**CKAP1 (Cytoskeleton-associated protein 1), Sus scrofa**

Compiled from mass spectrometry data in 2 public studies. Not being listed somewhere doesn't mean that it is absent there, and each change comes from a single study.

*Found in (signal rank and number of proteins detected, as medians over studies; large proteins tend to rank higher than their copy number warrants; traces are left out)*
• ileum	no. 860 of 3300 (1 study)
• duodenum	no. 1300 of 3500 (1 study)
• granulosa cells	no. 1900 of 4300 (1 study)